Mus musculus Aldh2 – Aldehyde dehydrogenase, mitochondrial (entries 1 to 222 of 668)

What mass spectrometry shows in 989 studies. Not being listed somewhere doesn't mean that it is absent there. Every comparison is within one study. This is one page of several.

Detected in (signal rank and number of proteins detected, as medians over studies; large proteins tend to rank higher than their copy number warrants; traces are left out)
  hepatocytes | rank 10 of 3600 (6 studies, 3 to 120)
  peritoneal macrophages | rank 16 of 6800 (1 study)
  type II pneumocytes | rank 8 of 1600 (1 study)
  preosteoclasts | rank 16 of 5600 (1 study)
  KP-1 cells | rank 16 of 3600 (1 study)
  hepatoma cells | rank 33 of 8600 (1 study)
  brain endothelial cells | rank 20 of 3100 (7 studies, 8 to 220)
  reprogrammed hepatocytes | rank 23 of 3800 (1 study)
  liver | rank 25 of 4300 (100 studies, middle half 19 to 39)
  distal colon | rank 30 of 6000 (1 study)
  mesangial cells | rank 23 of 3500 (1 study)
  mini-oocytes | rank 33 of 6000 (1 study)
  orthotopic ovarian tumor | rank 13 of 930 (1 study)
  primary hepatocytes | rank 31 of 4900 (2 studies, 25 to 37)
  EpH4 cells | rank 19 of 1800 (1 study)
  splenic red pulp macrophages | rank 36 of 6400 (1 study)
  late 1-cell embryo | rank 33 of 5200 (2 studies, 23 to 43)
  C2C12 cells | rank 40 of 7200 (1 study)
  late 2-cell embryo | rank 35 of 5200 (2 studies, 25 to 45)
  peritoneal exudate cells | rank 34 of 4700 (1 study)
  astrocytes | rank 42 of 6800 (2 studies, 40 to 43)
  Y1 cells | rank 30 of 3400 (1 study)
  colon enterocytes | rank 20 of 1500 (1 study)
  kidney glomerulus | rank 49 of 8800 (1 study)
  gonadal adipose tissue | rank 43 of 6400 (1 study)
  colon epithelial cells | rank 37 of 4700 (5 studies, 14 to 430)
  kidney tubules | rank 42 of 6100 (2 studies, 26 to 58)
  subcutaneous white adipose tissue | rank 44 of 6100 (3 studies, 18 to 45)
  preMegE bone marrow progenitors | rank 38 of 4200 (1 study)
  macrophages | rank 44 of 5500 (2 studies, 28 to 59)
  MII oocytes | rank 37 of 3800 (4 studies, 22 to 69)
  KPK cells | rank 37 of 3700 (1 study)
  lung | rank 44 of 5000 (22 studies, middle half 31 to 63)
  subcutaneous adipose tissue | rank 49 of 6200 (2 studies, 29 to 69)
  full-grown oocytes | rank 36 of 3200 (2 studies, 25 to 46)
  lineage-negative bone marrow cells | rank 40 of 4000 (1 study)
  circle of Willis | rank 40 of 4000 (1 study)
  intestinal epithelial cells | rank 55 of 7300 (1 study)
  liver endothelial cells | rank 42 of 4100 (1 study)
  colon tuft cells | rank 19 of 830 (1 study)
  bone marrow-derived dendritic cells (Mus musculus with Murine coronavirus) | rank 35 of 2600 (1 study)
  colon epithelium (Mus musculus with Citrobacter rodentium) | rank 56 of 6300 (1 study)
  lymph node fibroblastic reticular cells | rank 37 of 2800 (1 study)
  immortalized macrophages | rank 42 of 3400 (2 studies, 37 to 46)
  germinal vesicle oocytes | rank 44 of 3800 (2 studies, 41 to 48)
  forearm bone | rank 60 of 6400 (1 study)
  fetal liver HSPCs | rank 48 of 3800 (1 study)
  hematopoietic stem cells | rank 31 of 1500 (3 studies, 28 to 67)
  LSK hematopoietic stem and progenitor cells | rank 32 of 1500 (1 study)
  bone marrow monocytes | rank 53 of 4100 (1 study)
  AML cells | rank 62 of 5600 (1 study)
  alveolar type 2 cells | rank 51 of 3700 (1 study)
  pelvis | rank 67 of 6100 (1 study)
  1-cell embryo | rank 38 of 2000 (2 studies, 37 to 40)
  testis | rank 60 of 4800 (10 studies, middle half 40 to 110)
  calvaria | rank 59 of 4600 (1 study)
  visceral adipose tissue | rank 70 of 6300 (2 studies, 39 to 100)
  metaphase II oocytes | rank 37 of 1600 (1 study)
  Hoxb8-derived macrophages | rank 66 of 5100 (2 studies, 54 to 77)
  bone marrow neutrophils | rank 58 of 3700 (4 studies, 37 to 69)
  monocytic MDSCs | rank 41 of 1900 (1 study)
  preCFU-E bone marrow progenitors | rank 67 of 4400 (1 study)
  spleen B cells | rank 81 of 5900 (2 studies, 72 to 90)
  proximal colon | rank 83 of 5900 (1 study)
  gonadal white adipose tissue | rank 35 of 1000 (1 study)
  2-cell embryo | rank 46 of 1800 (2 studies, 42 to 51)
  adipose tissue | rank 88 of 6500 (1 study)
  kidney | rank 76 of 4800 (28 studies, middle half 48 to 130)
  lung fibroblasts | rank 92 of 7100 (1 study)
  large intestine | rank 94 of 7300 (1 study)
  colon absorptive progenitor cells | rank 45 of 1600 (1 study)
  thoracic aorta | rank 74 of 4400 (2 studies, 60 to 88)
  oocytes | rank 51 of 2000 (9 studies, middle half 33 to 78)
  liver sinusoidal endothelial cells | rank 93 of 6500 (1 study)
  bone marrow myeloid cells | rank 20 of 300 (1 study)
  lung endothelial cells | rank 35 of 900 (1 study)
  bone marrow stromal cells | rank 33 of 800 (1 study)
  lung neutrophils | rank 74 of 4000 (2 studies, 53 to 96)
  4-cell embryo | rank 49 of 1700 (4 studies, 42 to 71)
  pulmonary artery smooth muscle cells | rank 56 of 2200 (1 study)
  8-cell embryo | rank 52 of 1900 (4 studies, 44 to 78)
  glomeruli | rank 120 of 9700 (1 study)
  bone marrow-derived macrophages | rank 72 of 3600 (13 studies, middle half 54 to 100)
  hematopoietic progenitor cells | rank 100 of 6600 (1 study)
  ovary | rank 100 of 6900 (2 studies, 84 to 130)
  kidney (Mus musculus with Mouse kidney parvovirus) | rank 58 of 2100 (1 study)
  cecum | rank 83 of 4200 (1 study)
  bone marrow pro/pre-B cells | rank 84 of 4200 (1 study)
  IMG microglial cells | rank 120 of 7700 (2 studies)
  spleen | rank 100 of 6100 (13 studies, middle half 90 to 220)
  LM3 cells | rank 100 of 5800 (1 study)
  bEnd.3 cells | rank 100 of 5300 (2 studies, 77 to 120)
  Hoxb8-derived neutrophils | rank 86 of 3900 (1 study)
  submandibular gland | rank 87 of 3900 (1 study)
  superior mesenteric artery | rank 73 of 2400 (1 study)
  right atrium | rank 110 of 5500 (2 studies, 89 to 130)
  B cells | rank 120 of 6000 (3 studies, 81 to 290)
  iKras PDAC cells | rank 110 of 5100 (1 study)
  colon | rank 88 of 3300 (12 studies, middle half 77 to 110)
  brown adipose tissue | rank 98 of 3800 (12 studies, middle half 83 to 110)
  bone marrow-derived dendritic cells | rank 86 of 2900 (2 studies, 29 to 140)
  peritoneal mast cells | rank 110 of 4700 (1 study)
  blood progenitor cells | rank 150 of 8300 (1 study)
  morula | rank 80 of 2400 (4 studies, 74 to 96)
  bone marrow-derived macrophages (Mus musculus with Mycobacterium avium) | rank 76 of 2100 (1 study)
  colon crypt stem cells | rank 66 of 1600 (1 study)
  LLC cells | rank 120 of 5500 (1 study)
  cerebral microvessels | rank 80 of 2300 (1 study)
  gonadal white adipocytes | rank 150 of 7600 (1 study)
  liver-recruited macrophages | rank 110 of 4600 (1 study)
  cultured microglia | rank 150 of 7000 (1 study)
  fibroblasts | rank 140 of 6400 (2 studies, 110 to 180)
  jejunum | rank 120 of 4500 (4 studies, 120 to 180)
  aorta | rank 96 of 2800 (6 studies, 70 to 160)
  colon secretory progenitor cells | rank 62 of 1100 (1 study)
  N9 microglia | rank 150 of 6300 (1 study)
  myeloid-derived suppressor cells | rank 35 of 340 (1 study)
  left atrium | rank 140 of 5300 (2 studies, 120 to 160)
  RAW264.7 cells | rank 120 of 3800 (6 studies, 66 to 230)
  lacrimal gland | rank 74 of 1500 (1 study)
  epididymal white adipose tissue | rank 140 of 4800 (5 studies, 24 to 170)
  blood basophils | rank 120 of 3700 (1 study)
  TtT/GF cells | rank 90 of 2000 (1 study)
  activated B cells | rank 180 of 7800 (2 studies, 100 to 270)
  tendon | rank 110 of 3000 (2 studies, 110 to 120)
  oocytes and preimplantation embryos | rank 110 of 2600 (1 study)
  trachea | rank 75 of 1300 (1 study)
  stomach | rank 180 of 7700 (3 studies, 140 to 220)
  middle cerebral artery | rank 70 of 1100 (1 study)
  kidney cortex | rank 90 of 1800 (1 study)
  sublingual gland | rank 130 of 3900 (1 study)
  femur | rank 130 of 3700 (2 studies, 72 to 190)
  prostate | rank 120 of 3100 (2 studies, 91 to 150)
  marginal zone B cells | rank 150 of 4900 (1 study)
  lung adenocarcinoma cells | rank 160 of 5500 (1 study)
  blood myeloid cells | rank 170 of 6000 (1 study)
  splenic marginal zone B cells | rank 150 of 4900 (1 study)
  hepatocellular carcinoma tumor | rank 72 of 1100 (1 study)
  Hoxb8-FL cells | rank 110 of 2600 (1 study)
  gastric epithelial cells | rank 140 of 4400 (1 study)
  aortic arch | rank 92 of 1700 (3 studies, 62 to 100)
  bone marrow | rank 120 of 2600 (5 studies, 86 to 150)
  right ventricle | rank 160 of 4800 (4 studies, 150 to 180)
  Hepa 1-6 cells | rank 180 of 6100 (2 studies, 85 to 270)
  lung tumor | rank 160 of 5000 (2 studies, 110 to 220)
  intestinal organoids | rank 160 of 4600 (3 studies, 100 to 230)
  dorsal root ganglion macrophages | rank 100 of 1900 (1 study)
  small mesenteric artery | rank 78 of 1100 (1 study)
  cancer-associated fibroblasts | rank 180 of 5500 (1 study)
  C2C12 myotubes | rank 150 of 3800 (3 studies, 29 to 470)
  sciatic nerve | rank 200 of 6400 (5 studies, 150 to 410)
  left ventricle | rank 170 of 4600 (7 studies, 73 to 220)
  cochlea | rank 89 of 1300 (1 study)
  colon (Mus musculus with Citrobacter rodentium) | rank 170 of 4700 (1 study)
  primary myoblasts | rank 180 of 5000 (2 studies, 120 to 240)
  small intestine epithelium | rank 170 of 4200 (2 studies, 81 to 250)
  osteoclasts | rank 150 of 3400 (1 study)
  ear dermis | rank 110 of 2000 (1 study)
  pancreatic cancer cells | rank 220 of 7100 (1 study)
  blastocyst | rank 170 of 4200 (5 studies, 97 to 630)
  kidney medullary cells | rank 170 of 4200 (1 study)
  spinal cord macrophages | rank 250 of 8400 (1 study)
  small intestine | rank 190 of 5200 (3 studies, 140 to 340)
  glomerular endothelial cells | rank 170 of 4000 (1 study)
  calvarial osteoblasts | rank 190 of 4800 (1 study)
  leukemia stem cells | rank 220 of 6100 (2 studies, 190 to 240)
  BV-2 cells | rank 220 of 6000 (5 studies, 93 to 870)
  diaphragm | rank 220 of 6100 (1 study)
  cortical GFP-negative cells | rank 180 of 3900 (2 studies)
  sperm | rank 190 of 4200 (3 studies, 62 to 330)
  embryo | rank 220 of 5400 (2 studies, 28 to 400)
  dorsal root ganglion | rank 260 of 7900 (3 studies, 150 to 280)
  CGR8 cells | rank 230 of 6000 (1 study)
  skeletal muscle endothelial cells | rank 85 of 810 (1 study)
  kidney abscess (Mus musculus with Staphylococcus aureus) | rank 140 of 2100 (1 study)
  B16 cells | rank 230 of 5600 (1 study)
  carotid artery | rank 53 of 300 (1 study)
  skin fibroblasts | rank 220 of 5400 (1 study)
  muscle stem cells | rank 240 of 5900 (2 studies, 84 to 390)
  NCU10K cells | rank 180 of 3600 (1 study)
  muscle-tendon junction | rank 180 of 3400 (1 study)
  abscess interface (Mus musculus with Staphylococcus aureus) | rank 150 of 2200 (1 study)
  back skin dermis | rank 140 of 1900 (1 study)
  forebrain | rank 220 of 4700 (2 studies, 43 to 400)
  mast cells | rank 260 of 6600 (1 study)
  immortalized bone marrow-derived macrophages | rank 220 of 4400 (5 studies, 140 to 740)
  gastruloids | rank 230 of 5000 (1 study)
  cardiac endothelial cells | rank 150 of 2100 (1 study)
  lung tumor-derived cells | rank 140 of 1800 (1 study)
  heart infarct border zone | rank 180 of 2900 (1 study)
  C2C12 myoblasts | rank 140 of 1700 (1 study)
  feces (microbial community with Mus musculus) | rank 78 of 500 (4 studies, 42 to 160)
  PMJ2-R cells | rank 68 of 370 (1 study)
  heart | rank 200 of 3300 (40 studies, middle half 170 to 250)
  bone marrow inflammatory monocytes | rank 290 of 6700 (1 study)
  pericytes | rank 250 of 5000 (1 study)
  pancreatic epithelial cells | rank 270 of 5400 (1 study)
  Hoxb8 progenitor cells | rank 260 of 4800 (1 study)
  paw skin | rank 310 of 6900 (2 studies, 290 to 340)
  hypothalamus | rank 240 of 3900 (9 studies, middle half 210 to 360)
  soleus muscle | rank 220 of 3500 (8 studies, middle half 140 to 280)
  quadriceps muscle | rank 210 of 3100 (3 studies, 190 to 550)
  thymus | rank 340 of 7800 (3 studies, 190 to 390)
  BMA3.1A7 cells | rank 290 of 5500 (1 study)
  AML12 cells | rank 250 of 4100 (3 studies, 120 to 300)
  glomerulus | rank 260 of 4200 (5 studies, 110 to 370)
  Pfa1 cells | rank 250 of 4100 (1 study)
  intestine | rank 310 of 6000 (4 studies, 110 to 490)
  RIL-175 cells | rank 170 of 1900 (1 study)
  cardiomyocytes | rank 160 of 1600 (4 studies, 100 to 280)
  suprachiasmatic nucleus | rank 160 of 1500 (1 study)
  periodontal ligament | rank 92 of 500 (1 study)
  heart endothelial cells | rank 120 of 820 (1 study)
  embryonic stem cells | rank 300 of 4900 (26 studies, middle half 260 to 380)
  heart left ventricle | rank 210 of 2500 (8 studies, middle half 150 to 280)
  alveolar macrophages | rank 270 of 4000 (1 study)
  MC3T3 cells | rank 94 of 480 (1 study)
  embryo head | rank 380 of 7400 (1 study)
  microglia | rank 330 of 5600 (10 studies, middle half 170 to 400)
  pancreas | rank 300 of 4800 (4 studies, 110 to 390)
  small cell lung cancer cells | rank 330 of 5700 (1 study)
  cortical cultures | rank 290 of 4200 (1 study)